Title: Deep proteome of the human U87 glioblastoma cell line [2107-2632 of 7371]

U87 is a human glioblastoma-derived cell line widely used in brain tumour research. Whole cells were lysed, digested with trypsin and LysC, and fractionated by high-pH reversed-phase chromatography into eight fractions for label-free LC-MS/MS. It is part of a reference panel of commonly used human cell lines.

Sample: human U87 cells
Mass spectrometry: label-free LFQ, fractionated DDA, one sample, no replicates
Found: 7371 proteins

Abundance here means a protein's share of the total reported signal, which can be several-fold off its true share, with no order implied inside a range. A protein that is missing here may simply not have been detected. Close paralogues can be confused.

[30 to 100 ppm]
Aladin (AAAS); AP2-associated protein kinase 1 (AAK1); Alanine--tRNA ligase, mitochondrial (AARS2); L-aminoadipate-semialdehyde dehydrogenase-phosphopantetheinyl transferase (AASDHPPT); Active breakpoint cluster region-related protein (ABR); 3-ketoacyl-CoA thiolase, peroxisomal (ACAA1); Short/branched chain specific acyl-CoA dehydrogenase, mitochondrial (ACADSB); Acyl-coenzyme A thioesterase 13 (ACOT13); Acetyl-coenzyme A synthetase, cytoplasmic (ACSS2); Actin-like protein (ACT); Beta-centractin (ACTR1B); Aminoacylase-1 (ACY1); Adhesion G protein-coupled receptor E5 (ADGRE5); Acireductone dioxygenase (ADI1); Activity-dependent neuroprotector homeobox protein (ADNP); ADP-dependent glucokinase (ADPGK); Proteasomal ubiquitin receptor ADRM1 (ADRM1); A-kinase anchor protein 13 (AKAP13); A-kinase anchor protein 8 (AKAP8); Proline-rich AKT1 substrate 1 (AKT1S1); Alpha-1,3/1,6-mannosyltransferase ALG2 (ALG2); AMP deaminase 2 (AMPD2); Anaphase-promoting complex subunit 7 (ANAPC7).
Ankyrin repeat and KH domain-containing protein 1 (ANKHD1); Ankyrin repeat and LEM domain-containing protein 2 (ANKLE2); Anillin (ANLN); Anoctamin-10 (ANO10); AP-3 complex subunit mu-1 (AP3M1); Methylthioribulose-1-phosphate dehydratase (APIP); Amyloid-beta precursor protein (APP); DCC-interacting protein 13-alpha (APPL1); RNA helicase aquarius (AQR); ADP-ribosylation factor 6 (ARF6); ADP-ribosylation factor GTPase-activating protein 2 (ARFGAP2); Brefeldin A-inhibited guanine nucleotide-exchange protein 1 (ARFGEF1); Rho guanine nucleotide exchange factor 40 (ARHGEF40); E3 ubiquitin-protein ligase ARIH1 (ARIH1); ADP-ribosylation factor-like protein 1 (ARL1); Armadillo-like helical domain-containing protein 3 (ARMH3); Damage-control phosphatase ARMT1 (ARMT1); Actin-related protein 2/3 complex subunit 1B (ARPC1B); Set1/Ash2 histone methyltransferase complex subunit ASH2 (ASH2L); Probable bifunctional dTTP/UTP pyrophosphatase/methyltransferase protein (ASMTL); ATPase family AAA domain-containing protein 3B (ATAD3B); Ubiquitin-like-conjugating enzyme ATG3 (ATG3); Calcium-transporting ATPase type 2C member 1 (ATP2C1).
ATP synthase peripheral stalk subunit F6, mitochondrial (ATP5PF); V-type proton ATPase 116 kDa subunit a 1 (ATP6V0A1); V-type proton ATPase subunit D (ATP6V1D); V-type proton ATPase subunit F (ATP6V1F); V-type proton ATPase subunit H (ATP6V1H); Ataxin 2 (ATXN2); ATP-binding cassette sub-family D member 3 (B4DL07); Cell division cycle protein 27 homolog (B4DL80); BRISC and BRCA1-A complex member 1 (BABAM1); BAR/IMD domain-containing adapter protein 2 (BAIAP2); Pre-mRNA-splicing factor SPF27 (BCAS2); Bisphosphoglycerate mutase (BPGM); 3'(2'),5'-bisphosphate nucleotidase 1 (BPNT1); Golgi-resident adenosine 3',5'-bisphosphate 3'-phosphatase (BPNT2); Lys-63-specific deubiquitinase BRCC36 (BRCC3); WD repeat-containing protein 46 (C6orf11); calcium/calmodulin-dependent protein kinase (CAMK2G); Caspase recruitment domain-containing protein 19 (CARD19); Caspase-3 (CASP3); Chromobox protein homolog 1 (CBX1); Coiled-coil and C2 domain-containing protein 1A (CC2D1A); Mitochondrial potassium channel (CCDC51); Coiled-coil domain-containing protein 93 (CCDC93).
Macrosialin (CD68); Cadherin-13 (CDH13); Cyclin-dependent kinase 4 (CDK4); Centromere protein F (CENPF); Ceramide synthase 2 (CERS2); Coiled-coil-helix-coiled-coil-helix domain-containing protein 2 (CHCHD2/CHCHD2P9); Mitochondrial intermembrane space import and assembly protein 40 (CHCHD4); Protein cholesin (CHLSN); Charged multivesicular body protein 7 (CHMP7); Probable cytosolic iron-sulfur protein assembly protein CIAO1 (CIAO1); Cytosolic iron-sulfur assembly component 2B (CIAO2B); Cold-inducible RNA-binding protein (CIRBP); Citron Rho-interacting kinase (CIT); CLIP-associating protein 1 (CLASP2); Mitochondrial disaggregase (CLPB); N-acylneuraminate cytidylyltransferase (CMAS); CCR4-NOT transcription complex subunit 2 (CNOT2); Cytochrome c oxidase assembly factor 3 homolog, mitochondrial (COA3); Bifunctional coenzyme A synthase (COASY); Conserved oligomeric Golgi complex subunit 2 (COG2); Conserved oligomeric Golgi complex subunit 4 (COG4); Conserved oligomeric Golgi complex subunit 5 (COG5); Conserved oligomeric Golgi complex subunit 7 (COG7).
COP9 signalosome complex subunit 8 (COPS8); Ubiquinone biosynthesis protein COQ9, mitochondrial (COQ9); Coronin-7 (CORO7); Cytochrome c oxidase assembly protein COX20, mitochondrial (COX20); Cytochrome c oxidase subunit 7A2-like, mitochondrial (COX7A2L); Cleavage and polyadenylation specificity factor subunit 7 (CPSF7); Carnitine O-palmitoyltransferase 2, mitochondrial (CPT2); Tyrosine-protein kinase CSK (CSK); Cleavage stimulation factor subunit 2 (CSTF2); C-terminal-binding protein 2 (CTBP2); Cullin-4A (CUL4A); non-specific serine/threonine protein kinase (D7RF68); Death-associated protein 1 (DAP); DDB1- and CUL4-associated factor 1 (DCAF1); DDB1- and CUL4-associated factor 13 (DCAF13); Discoidin, CUB and LCCL domain-containing protein 2 (DCBLD2); Putative hydrolase DDAH2 (DDAH2); DNA damage-binding protein 2 (DDB2); Discoidin domain-containing receptor 2 (DDR2); Probable ATP-dependent RNA helicase DDX47 (DDX47); Derlin-1 (DERL1); Dihydroorotate dehydrogenase (quinone), mitochondrial (DHODH); Dehydrogenase/reductase SDR family member 7 (DHRS7).
Pre-mRNA-splicing factor ATP-dependent RNA helicase DHX16 (DHX16); Disks large-associated protein 5 (DLGAP5); Dynein axonemal assembly factor 10 (DNAAF10); Dynein axonemal assembly factor 5 (DNAAF5); DnaJ homolog subfamily C member 10 (DNAJC10); DnaJ homolog subfamily C member 2 (DNAJC2); DnaJ homolog subfamily C member 5 (DNAJC5); Dynamin-binding protein (DNMBP); Deoxynucleotidyltransferase terminal-interacting protein 2 (DNTTIP2); Dedicator of cytokinesis protein 5 (DOCK5); Protein dpy-30 homolog (DPY30); Dynein light chain Tctex-type 3 (DYNLT3); 3-beta-hydroxysteroid-Delta(8),Delta(7)-isomerase (EBP); Ethylmalonyl-CoA decarboxylase (ECHDC1); Enhancer of mRNA-decapping protein 3 (EDC3); Elongation factor 1-alpha 2 (EEF1A2); Translation initiation factor eIF2B subunit beta (EIF2B2); Elongator complex protein 3 (ELP3); ER membrane protein complex subunit 2 (EMC2); Endoplasmic reticulum membrane protein complex subunit 7 (EMC7); Echinoderm microtubule-associated protein-like 2 (EML2); Mammalian ependymin-related protein 1 (EPDR1); Epidermal growth factor receptor kinase substrate 8 (EPS8).
RNA-binding protein EWS (EWSR1); Exocyst complex component 1 (EXOC1); Exocyst complex component 2 (EXOC2); Exocyst complex component 3 (EXOC3); Exocyst complex component 5 (EXOC5); Exocyst complex component 7 (EXOC7); Exosome complex component RRP40 (EXOSC3); Exosome complex component RRP46 (EXOSC5); Exosome complex component RRP43 (EXOSC8); Exosome complex component RRP45 (EXOSC9); Protein FAM136A (FAM136A); Protein FAM162A (FAM162A); Protein FAM3C (FAM3C); Protein FAM91A1 (FAM91A1); Protein FAM98A (FAM98A); FAST kinase domain-containing protein 2, mitochondrial (FASTKD2); RNA 2'-O-methyltransferase FBLL1 (FBLL1); Peptidyl-prolyl cis-trans isomerase FKBP2 (FKBP2); Peptidyl-prolyl cis-trans isomerase FKBP5 (FKBP5); Fragile X messenger ribonucleoprotein 1 (FMR1); Fibronectin type III domain-containing protein 3B (FNDC3B); Fos-related antigen 1 (FOSL1); FYVE and coiled-coil domain-containing protein 1 (FYCO1).
Large ribosomal subunit protein mL64 (GADD45GIP1); N-acetylgalactosamine-6-sulfatase (GALNS); H/ACA ribonucleoprotein complex subunit 1 (GAR1); Glutamyl-tRNA(Gln) amidotransferase subunit C, mitochondrial (GATC); Glutamate--cysteine ligase catalytic subunit (GCLC); Glutamate--cysteine ligase regulatory subunit (GCLM); GDP-L-fucose synthase (GFUS); Gamma-glutamylcyclotransferase (GGCT); ARF GTPase-activating protein GIT1 (GIT1); Gap junction alpha-1 protein (GJA1); Guanine nucleotide-binding protein subunit alpha-11 (GNA11); Guanine nucleotide-binding protein subunit alpha-13 (GNA13); Nucleolar GTP-binding protein 2 (GNL2); Glucosamine 6-phosphate N-acetyltransferase (GNPNAT1); Glycerol-3-phosphate acyltransferase 3 (GPAT3); G-patch domain and KOW motifs-containing protein (GPKOW); Glutathione peroxidase 1 (GPX1); Glycogen synthase kinase-3 beta (GSK3B); Maleylacetoacetate isomerase (GSTZ1); General transcription factor 3C polypeptide 4 (GTF3C4); General transcription factor 3C polypeptide 5 (GTF3C5); Glycogen [starch] synthase, muscle (GYS1); Tumor protein D52 (H0YC42).
Histone H1.10 (H1-10); Histone H2AX (H2AX/H2AC1); Very-long-chain (3R)-3-hydroxyacyl-CoA dehydratase 3 (HACD3); Haloacid dehalogenase-like hydrolase domain-containing 5 (HDHD5); Heme-binding protein 2 (HEBP2); E3 ubiquitin-protein ligase HERC2 (HERC2); 3-hydroxyisobutyrate dehydrogenase, mitochondrial (HIBADH); Porphobilinogen deaminase (HMBS); Inactive hydroxysteroid dehydrogenase-like protein 1 (HSDL1); Putative heat shock protein HSP 90-beta 4 (HSP90AB4P); Heat shock 70 kDa protein 14 (HSPA14); Heat shock protein beta-6 (HSPB6); Huntingtin-interacting protein K (HYPK); Protein Red (IK); Inhibitor of nuclear factor kappa-B kinase-interacting protein (IKBIP); MICOS complex subunit MIC60 (IMMT); Importin-11 (IPO11); Importin-8 (IPO8); Ras GTPase-activating-like protein IQGAP3 (IQGAP3); Probable E3 ubiquitin-protein ligase IRF2BPL (IRF2BPL); IST1 homolog (IST1); E3 ubiquitin-protein ligase Itchy homolog (ITCH); BTB/POZ domain-containing protein KCTD12 (KCTD12).
Lysine-specific histone demethylase 1A (KDM1A); Kinesin-like protein KIF11 (KIF11); Kinesin-like protein KIF23 (KIF23); KIF-binding protein (KIFBP); Importin subunit alpha-4 (KPNA3); Keratin, type II cytoskeletal 2 epidermal (KRT2); Serine beta-lactamase-like protein LACTB, mitochondrial (LACTB); Ragulator complex protein LAMTOR1 (LAMTOR1); Ragulator complex protein LAMTOR3 (LAMTOR3); Leucine--tRNA ligase, mitochondrial (LARS2); Ribosomal biogenesis protein LAS1L (LAS1L); Delta(14)-sterol reductase LBR (LBR); Lysocardiolipin acyltransferase 1 (LCLAT1); Plastin-2 (LCP1); Galectin-3-binding protein (LGALS3BP); DNA ligase 3 (LIG3); Protein lin-7 homolog C (LIN7C); Lethal(2) giant larvae protein homolog 1 (LLGL1); Leucyl-cystinyl aminopeptidase (LNPEP); Leucine-rich repeat flightless-interacting protein 2 (LRRFIP2); Protein LSM12 (LSM12); U6 snRNA-associated Sm-like protein LSm8 (LSM8); Luc7-like protein 3 (LUC7L3).
Acyl-protein thioesterase 2 (LYPLA2); Protein LZIC (LZIC); Dolichyl-diphosphooligosaccharide--protein glycosyltransferase subunit MAGT1 (MAGT1); Alpha-mannosidase 2 (MAN2A1); Alpha-mannosidase 2C1 (MAN2C1); Dual specificity mitogen-activated protein kinase kinase 3 (MAP2K3); Mitogen-activated protein kinase kinase kinase 20 (MAP3K20); non-specific serine/threonine protein kinase (MAP4K4); MAPK-interacting and spindle-stabilizing protein-like (MAPK1IP1L); Microtubule-associated protein RP/EB family member 2 (MAPRE2); Mitochondrial antiviral-signaling protein (MAVS); Multiple coagulation factor deficiency protein 2 (MCFD2); MTOR-associated protein MEAK7 (MEAK7); Protein MEMO1 (MEMO1); 7SK snRNA methylphosphate capping enzyme (MEPCE); eEF1A lysine and N-terminal methyltransferase (METTL13); N(6)-adenosine-methyltransferase catalytic subunit METTL3 (METTL3); Mitochondrial fission factor (MFF); Melanoma inhibitory activity protein 2 (MIA2); [F-actin]-monooxygenase MICAL2 (MICAL2); Migration and invasion enhancer 1 (MIEN1); Protein MIX23 (MIX23); Neprilysin (MME).
72 kDa type IV collagenase (MMP2); Protein MMP24OS (MMP24OS); Protein MON2 homolog (MON2); Double-strand break repair protein MRE11 (MRE11); Large ribosomal subunit protein bL17m (MRPL17); Large ribosomal subunit protein uL23m (MRPL23); Large ribosomal subunit protein bL27m (MRPL27); Large ribosomal subunit protein uL4m (MRPL4); Large ribosomal subunit protein mL42 (MRPL42); Large ribosomal subunit protein mL43 (MRPL43); Large ribosomal subunit protein mL44 (MRPL44); Large ribosomal subunit protein mL46 (MRPL46); Large ribosomal subunit protein mL49 (MRPL49); Large ribosomal subunit protein mL53 (MRPL53); Small ribosomal subunit protein mS40 (MRPS18B); Small ribosomal subunit protein uS2m (MRPS2); Small ribosomal subunit protein mS34 (MRPS34); Ribosome-recycling factor, mitochondrial (MRRF); Cytochrome b (MT-CYB); Metaxin-2 (MTX2); Diphosphomevalonate decarboxylase (MVD); Gamma-soluble NSF attachment protein (NAPG); NAD(P)H-hydrate epimerase (NAXE).
Neurochondrin (NCDN); SH2/SH3 adapter protein NCK1 (NCK1); Nuclear receptor coactivator 5 (NCOA5); Nicastrin (NCSTN); NADH dehydrogenase [ubiquinone] 1 alpha subcomplex subunit 12 (NDUFA12); NADH dehydrogenase [ubiquinone] 1 alpha subcomplex subunit 2 (NDUFA2); NADH dehydrogenase [ubiquinone] 1 alpha subcomplex subunit 6 (NDUFA6); NADH dehydrogenase [ubiquinone] 1 alpha subcomplex subunit 7 (NDUFA7); NADH dehydrogenase [ubiquinone] 1 alpha subcomplex assembly factor 4 (NDUFAF4); NADH dehydrogenase [ubiquinone] 1 beta subcomplex subunit 11, mitochondrial (NDUFB11); NADH dehydrogenase [ubiquinone] 1 beta subcomplex subunit 4 (NDUFB4); NADH dehydrogenase [ubiquinone] 1 beta subcomplex subunit 9 (NDUFB9); NADH dehydrogenase [ubiquinone] 1 subunit C2 (NDUFC2/NDUFC2-KCTD14); NADH dehydrogenase [ubiquinone] iron-sulfur protein 4, mitochondrial (NDUFS4); NADH dehydrogenase [ubiquinone] iron-sulfur protein 5 (NDUFS5); NADH dehydrogenase [ubiquinone] iron-sulfur protein 6, mitochondrial (NDUFS6); NEDD4; Negative elongation factor A (NELFA); Negative elongation factor B (NELFB); Neudesin (NENF); Nuclear factor 1 C-type (NFIC); Nuclear factor NF-kappa-B p105 subunit (NFKB1); NHL repeat-containing protein 2 (NHLRC2).
MKI67 FHA domain-interacting nucleolar phosphoprotein (NIFK); 60S ribosome subunit biogenesis protein NIP7 homolog (NIP7); Protein NipSnap homolog 1 (NIPSNAP1); Protein NipSnap homolog 2 (NIPSNAP2); Deaminated glutathione amidase (NIT1); RNA-binding protein NOB1 (NOB1); Nucleolar complex protein 2 homolog (NOC2L); Nucleolar protein 6 (NOL6); NPC intracellular cholesterol transporter 2 (NPC2); Nucleoplasmin-3 (NPM3); 5'-nucleotidase domain-containing protein 2 (NT5DC2); N-terminal Xaa-Pro-Lys N-methyltransferase 1 (NTMT1); Cytosolic Fe-S cluster assembly factor NUBP1 (NUBP1); Nuclear ubiquitous casein and cyclin-dependent kinase substrate 1 (NUCKS1); NudC domain-containing protein 2 (NUDCD2); Oxidized purine nucleoside triphosphate hydrolase (NUDT1); Acyl-coenzyme A diphosphatase NUDT19 (NUDT19); Bis(5'-nucleosyl)-tetraphosphatase [asymmetrical] (NUDT2); Nucleoporin Nup37 (NUP37); Osteoclast-stimulating factor 1 (OSTF1); Mitochondrial inner membrane protein OXA1L (OXA1L); Palmdelphin (PALMD); Protein PAT1 homolog 1 (PATL1).
Protein PBDC1 (PBDC1); Pterin-4-alpha-carbinolamine dehydratase (PCBD1); Pyruvate dehydrogenase protein X component, mitochondrial (PDHX); Protein disulfide-isomerase A5 (PDIA5); Retrotransposon-derived protein PEG10 (PEG10); Phosphatidylinositol 4-kinase type 2-alpha (PI4K2A); Phosphatidylinositol-binding clathrin assembly protein (PICALM); GPI-anchor transamidase component PIGS (PIGS); Phosphoinositide 3-kinase regulatory subunit 4 (PIK3R4); Peptidyl-prolyl cis-trans isomerase NIMA-interacting 4 (PIN4); Phosphatidylinositol 5-phosphate 4-kinase type-2 gamma (PIP4K2C); PITH domain-containing protein 1 (PITHD1); Polycystin-1 (PKD1); Pyridoxal phosphate homeostasis protein (PLPBP); Plexin-B2 (PLXNB2); Xaa-Arg dipeptidase (PM20D2); Phosphomevalonate kinase (PMVK); Patatin-like phospholipase domain-containing protein 6 (PNPLA6); DNA polymerase delta catalytic subunit (POLD1); DNA polymerase epsilon subunit 3 (POLE3); DNA-directed RNA polymerases I and III subunit RPAC1 (POLR1C); DNA-directed RNA polymerase I subunit RPA49 (POLR1E); DNA-directed RNA polymerases I, II, and III subunit RPABC3 (POLR2H).
Peptidyl-prolyl cis-trans isomerase H (PPIH); Peptidyl-prolyl cis-trans isomerase-like 1 (PPIL1); Peptidyl-prolyl cis-trans isomerase-like 4 (PPIL4); Protein phosphatase 1A (PPM1A); Protein phosphatase 1F (PPM1F); Protein phosphatase methylesterase 1 (PPME1); Protein phosphatase 1 regulatory subunit 12C (PPP1R12C); Protein phosphatase 1 regulatory subunit 14B (PPP1R14B); Nuclear inhibitor of protein phosphatase 1 (PPP1R8); Serine/threonine-protein phosphatase 2A 56 kDa regulatory subunit delta isoform (PPP2R5D); Serine/threonine-protein phosphatase 2A 56 kDa regulatory subunit epsilon isoform (PPP2R5E); Serine/threonine-protein phosphatase 4 regulatory subunit 1 (PPP4R1); Serine/threonine-protein phosphatase 4 regulatory subunit 2 (PPP4R2); Serine/threonine-protein phosphatase 4 regulatory subunit 3A (PPP4R3A); Serine/threonine-protein phosphatase 6 regulatory subunit 2 (PPP6R2); Prolyl endopeptidase-like (PREPL); Phosphatidylinositol 3,4,5-trisphosphate-dependent Rac exchanger 1 protein (PREX1); Major prion protein (PRNP); Endothelial protein C receptor (PROCR); U4/U6 small nuclear ribonucleoprotein Prp3 (PRPF3); U4/U6 small nuclear ribonucleoprotein Prp31 (PRPF31); Peroxiredoxin-like 2A (PRXL2A); Prostaglandin F2 receptor negative regulator (PTGFRN).
Putative peptidyl-tRNA hydrolase PTRHD1 (PTRHD1); Pseudouridylate synthase 7 homolog (PUS7); Periodic tryptophan protein 2 homolog (PWP2); Partner of Y14 and mago (PYM1); Queuine tRNA-ribosyltransferase accessory subunit 2 (QTRT2); Ras-related protein Rab-23 (RAB23); Ras-related protein Rab-9A (RAB9A); Rab GTPase-binding effector protein 2 (RABEP2); Geranylgeranyl transferase type-2 subunit alpha (RABGGTA); Rab-like protein 6 (RABL6); Double-strand-break repair protein rad21 homolog (RAD21); mRNA export factor RAE1 (RAE1); Ras-related protein Rap-2b (RAP2B); Retinoblastoma-like protein 1 (RBL1); RNA-binding protein 12B (RBM12B); Splicing factor 45 (RBM17); RNA-binding protein 27 (RBM27); Oligoribonuclease, mitochondrial (REXO2); Replication factor C subunit 2 (RFC2); Replication factor C subunit 4 (RFC4); Replication factor C subunit 5 (RFC5); Rapamycin-insensitive companion of mTOR (RICTOR); Ras and Rab interactor 1 (RIN1).
Regulator of microtubule dynamics protein 1 (RMDN1); E3 ubiquitin-protein ligase RNF114 (RNF114); RNA-binding protein with serine-rich domain 1 (RNPS1); Ribulose-phosphate 3-epimerase (RPE); Small ribosomal subunit protein uS14 (RPS29); Ras-related GTP-binding protein A (RRAGA); Ras-related GTP-binding protein C (RRAGC/RRAGD); Ras-related protein R-Ras (RRAS); Ribonucleoside-diphosphate reductase subunit M2 (RRM2); RNA 3'-terminal phosphate cyclase (RTCA); RNA polymerase-associated protein RTF1 homolog (RTF1); Reticulon-1 (RTN1); Scaffold attachment factor B2 (SAFB2); Deoxynucleoside triphosphate triphosphohydrolase SAMHD1 (SAMHD1); Small COPII coat GTPase SAR1B (SAR1B); SR-related and CTD-associated factor 4 (SCAF4); Saccharopine dehydrogenase-like oxidoreductase (SCCPDH); Stearoyl-CoA desaturase (SCD); Protein SDA1 homolog (SDAD1); Protein transport protein Sec24A (SEC24A); Translocation protein SEC62 (SEC62); Selenide, water dikinase 1 (SEPHS1); Septin-8 (SEPTIN8).
Plasminogen activator inhibitor 2 (SERPINB2); Serpin B8 (SERPINB8); SERPINE2; Actin-histidine N-methyltransferase (SETD3); Histone-lysine N-methyltransferase SETD7 (SETD7); Splicing factor 3B subunit 4 (SF3B4); SH2 domain-containing protein 4A (SH2D4A); SHC-transforming protein 1 (SHC1); SHC SH2 domain-binding protein 1 (SHCBP1); Sedoheptulokinase (SHPK); Superkiller complex protein 8 (SKIC8); Solute carrier family 12 member 4 (SLC12A4); Monocarboxylate transporter 1 (SLC16A1); Long-chain fatty acid transport protein 4 (SLC27A4); Solute carrier family 2, facilitated glucose transporter member 1 (SLC2A1); SLC35A4 upstream open reading frame protein (SLC35A4); Metal cation symporter ZIP14 (SLC39A14); Anion exchange protein 2 (SLC4A2); SWI/SNF-related matrix-associated actin-dependent regulator of chromatin subfamily A member 1 (SMARCA1); SWI/SNF-related matrix-associated actin-dependent regulator of chromatin subfamily D member 2 (SMARCD2); SWI/SNF-related matrix-associated actin-dependent regulator of chromatin subfamily E member 1 (SMARCE1); Serine/threonine-protein kinase SMG1 (SMG1); Smoothelin (SMTN).
Sorting nexin-27 (SNX27); Sorbin and SH3 domain-containing protein 2 (SORBS2); Nuclear autoantigen Sp-100 (SP100); SPATS2-like protein (SPATS2L); Cytospin-A (SPECC1L); Helicase SRCAP (SRCAP); SLIT-ROBO Rho GTPase-activating protein 1 (SRGAP1); SLIT-ROBO Rho GTPase-activating protein 2 (SRGAP2); Serine/arginine-rich splicing factor 11 (SRSF11); Serine/threonine-protein kinase 10 (STK10); Striatin (STRN); Syntaxin-12 (STX12); Syntaxin-5 (STX5); Syntaxin-8 (STX8); Syntaxin-binding protein 3 (STXBP3); Inactive C-alpha-formylglycine-generating enzyme 2 (SUMF2); SUN domain-containing protein 2 (SUN2); Nesprin-3 (SYNE3); Translational activator of cytochrome c oxidase 1 (TACO1); Serine/threonine-protein kinase TAO3 (TAOK3); Threonine--tRNA ligase, mitochondrial (TARS2); Deoxyribonuclease TATDN1 (TATDN1); TBC1 domain family member 13 (TBC1D13).
TBC1 domain family member 15 (TBC1D15); TBC1 domain family member 23 (TBC1D23); TBC1 domain family member 5 (TBC1D5); Tubulin-specific chaperone E (TBCE); Serine/threonine-protein kinase TBK1 (TBK1); TRPM8 channel-associated factor 1 (TCAF1); Telomere length regulation protein TEL2 homolog (TELO2); Transcription factor A, mitochondrial (TFAM); Threonine synthase-like 1 (THNSL1); THO complex subunit 3 (THOC3); THO complex subunit 6 (THOC6); tRNA (guanine(6)-N(2))-methyltransferase THUMP3 (THUMPD3); Triokinase/FMN cyclase (TKFC); Calcium load-activated calcium channel (TMCO1); Transmembrane protein 184A (TMEM184A); Thioredoxin-related transmembrane protein 2 (TMX2); Mitochondrial import receptor subunit TOM5 homolog (TOMM5); Trophoblast glycoprotein (TPBG); Transformer-2 protein homolog alpha (TRA2A); Translocating chain-associated membrane protein 1 (TRAM1); Trafficking protein particle complex subunit 3 (TRAPPC3); TRIO and F-actin-binding protein (TRIOBP); Telomerase RNA component interacting RNase (TRIR).
tRNA (guanine(26)-N(2))-dimethyltransferase (TRMT1); tRNA (guanine(27)-N(2))-dimethyltransferase (TRMT1L); tRNA (guanine(37)-N(1))-methyltransferase (TRMT5); Transformation/transcription domain associated protein (TRRAP); Tetratricopeptide repeat protein 4 (TTC4); Tubulin alpha-1A chain (TUBA1A); Tubulin beta-8 chain (TUBB8); Thioredoxin domain-containing protein 9 (TXNDC9); Uveal autoantigen with coiled-coil domains and ankyrin repeats (UACA); Ubiquitin-conjugating enzyme E2 C (UBE2C); Ubiquitin-conjugating enzyme E2 variant 2 (UBE2V2); Ubiquitin-like domain-containing CTD phosphatase 1 (UBLCP1); Ubiquilin-2 (UBQLN2); E3 ubiquitin-protein ligase UBR5 (UBR5); UBX domain-containing protein 4 (UBXN4); Ubiquitin carboxyl-terminal hydrolase isozyme L5 (UCHL5); Ubiquitin-fold modifier-conjugating enzyme 1 (UFC1); 2-hydroxyacylsphingosine 1-beta-galactosyltransferase (UGT8); Nucleolar pre-ribosomal-associated protein 1 (URB1); Ubiquitin carboxyl-terminal hydrolase 39 (USP39); U3 small nucleolar RNA-associated protein 4 homolog (UTP4); Deubiquitinating protein VCPIP1 (VCPIP1); VPS35 endosomal protein-sorting factor-like (VPS35L).
Vacuolar protein sorting-associated protein VTA1 homolog (VTA1); Vesicle transport through interaction with t-SNAREs homolog 1B (VTI1B); Actin-binding protein WASF2 (WASF2); Actin nucleation-promoting factor WASL (WASL); WD repeat-containing protein 5 (WDR5); WD repeat-containing protein 55 (WDR55); WD repeat-containing protein 75 (WDR75); Methylosome protein WDR77 (WDR77); WD repeat-containing protein 82 (WDR82); Pre-mRNA-splicing factor SYF1 (XAB2); Tyrosine--tRNA ligase, mitochondrial (YARS2); ATP-dependent zinc metalloprotease YME1L1 (YME1L1); YTH domain-containing family protein 2 (YTHDF2); Transcriptional repressor protein YY1 (YY1); Zinc finger CCCH domain-containing protein 11A (ZC3H11A); Zinc finger CCCH domain-containing protein 14 (ZC3H14); E3 ubiquitin-protein ligase ZNF598 (ZNF598); Zinc finger protein 638 (ZNF638); Zinc finger Ran-binding domain-containing protein 2 (ZRANB2); Centromere/kinetochore protein zw10 homolog (ZW10).